**TATDN2 (3'-5' RNA nuclease TATDN2) in Homo sapiens**

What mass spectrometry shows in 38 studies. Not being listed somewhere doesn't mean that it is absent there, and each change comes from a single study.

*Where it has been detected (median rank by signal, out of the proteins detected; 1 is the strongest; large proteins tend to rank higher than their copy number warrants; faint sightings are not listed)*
naive T cells — rank 1900 of 5400 (1 study)
memory T cells — rank 2300 of 5500 (1 study)
prostate cancer cells — rank 3400 of 8400 (2 studies)
Ramos cells — rank 3600 of 6800 (1 study)
OCI-Ly1 cells — rank 4000 of 7900 (1 study)
Jurkat cells — rank 4000 of 7700 (1 study)
NALM-6 cells — rank 4300 of 8100 (1 study)
K562 cells — rank 4300 of 8100 (1 study)
JJN-3 cells — rank 4500 of 8400 (1 study)
HEK293T cells — rank 4400 of 7000 (2 studies, 4300 to 4400)
LNCaP AI cells — rank 4400 of 6700 (1 study)
KBM-7 cells — rank 4700 of 7500 (1 study)
SNU-C5 cells (Homo sapiens with Escherichia coli) — rank 5400 of 9100 (1 study)
SNU-C5 cells — rank 5100 of 8000 (1 study)
CD4+ T cells — rank 5000 of 7700 (1 study)
MM.1S cells — rank 5400 of 8300 (1 study)
NCI-H929 cells — rank 5500 of 8500 (1 study)
HEK293 cells — rank 6900 of 11000 (1 study)
Huh7 cells — rank 6700 of 10000 (2 studies, 6000 to 7500)
iPSC-derived cardiomyocytes — rank 7200 of 11000 (1 study)
1321N1 cells — rank 7600 of 11000 (1 study)

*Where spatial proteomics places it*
nucleus — U2OS cells, HEK293 cells, iNeurons

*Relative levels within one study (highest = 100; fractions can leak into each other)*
BT-549 cells 100, HCC1187 cells 87, SK-BR-3 cells 73, LCC2 cells 64, down to MCF7 cells 48
MDA-MB-157 cells 100, BT-20 cells 71, SUM149PT cells 70, HCC38 cells 59, down to MCF7 cells 44

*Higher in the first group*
H9 human embryonic stem cells differentiating into induced neurons by NGN2 induction | day 2 vs day 0 of neuronal differentiation | 1.3x (n=2)
H9 human embryonic stem cells differentiating into induced neurons by NGN2 induction | day 4 vs day 0 of neuronal differentiation | 1.5x (n=2)
H9 human embryonic stem cells differentiating into induced neurons by NGN2 induction | day 6 vs day 0 of neuronal differentiation | 1.5x (n=2)
H9 human embryonic stem cells differentiating into induced neurons by NGN2 induction | day 8 vs day 0 of neuronal differentiation | 1.4x (n=2); this study has 2 more such comparisons
human MCF7 breast cancer cells | tamoxifen-resistant (TAMR) cells with 4-hydroxytamoxifen vs parental cells in normal medium | 1.7x (n=3)

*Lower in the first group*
human cerebral organoids derived from stem cells | day 120 vs day 0 of differentiation | 1.4x (n=4)
human HEK293T cells | chronic heat stress 39 °C for 4 days vs 37 °C, Hsp90α knockout | 1.8x (n=3)
human HEK293T cells | MG132 vs DMSO in complete medium | 1.6x (n=4)
human HEK293T cells | MG132 vs DMSO in cysteine-free medium | 2.2x (n=4)
PMA-differentiated human THP-1 macrophages | MVA infection (12 h) vs mock-infected (12 h) | 1.6x (n=2)
PMA-differentiated human THP-1 macrophages | MVA infection with cytosine arabinoside (12 h) vs mock-infected (12 h) | 1.6x (n=2)
human U1 promonocytic cells latently infected with HIV-1 | DON plus prostratin vs untreated | 1.3x (n=3)

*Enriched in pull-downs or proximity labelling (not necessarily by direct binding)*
anti-HA pull-downs from human cultured cells arrested in mitosis with nocodazole and treated with BI-2536 | PLK1-3HA pull-down vs control pull-down | 6.2x (n=6)
streptavidin BioID pull-downs from human HEK293 T-REx Flp-In cells | BirA*-ALKBH5 pull-down vs BirA* alone | quantified only in ALKBH5 bait (n=3)
anti-HA immunoprecipitates from human HEK293 cells stably expressing GFP or HA-tagged mouse iRhom2 | wild-type iRhom2-3xHA pull-down vs GFP control | quantified only in wild-type iRhom2 (n=3)
human 293T cells | organic solvent extraction followed by Ti4+-IMAC capture vs total cell lysate | quantified only in Ti4+-IMAC capture (n=3)

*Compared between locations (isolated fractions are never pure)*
Homo sapiens CD4+ T cells | nucleus vs cytosol, resting cells | 1.5x higher (n=3)

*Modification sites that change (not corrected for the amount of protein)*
S454 phosphorylation (Q93075): human NCI-H358 lung cancer cells | MRTX1257 (24 h) vs DMSO | 1.3x higher (n=4)
S454 phosphorylation (Q93075): human PANC-1 pancreatic carcinoma cells | vvDD-IL2 vaccinia virus infection vs mock | 1.4x lower (n=4)
S51 phosphorylation (Q93075): human pluripotent stem cells differentiating into cerebral organoids | 4 days vs 0 min of differentiation | 1.7x higher (n=4)
S51 phosphorylation (Q93075): human pluripotent stem cells differentiating into cerebral organoids | 8 days vs 0 min of differentiation | 1.9x higher (n=4)
S80 phosphorylation (Q93075): human cardiac myocytes (HCM) in culture | 10% serum (10 min) vs untreated | 1.8x higher (n=4)
S80 phosphorylation (Q93075): human DLD-1 cells | 10% serum (10 min) vs untreated | 2.8x higher (n=4)
S80 phosphorylation (Q93075): human HepG2 cells | 10% serum (10 min) vs untreated | 1.7x higher (n=4)
S80 phosphorylation (Q93075): human ML-1 cells | 10% serum (10 min) vs untreated | 1.8x higher (n=4)
S80 phosphorylation (Q93075): human OVCAR5 ovarian cancer cells | cisplatin for 24 h vs untreated, V5 control cells | quantified only in V5 cisplatin 24h (n=4)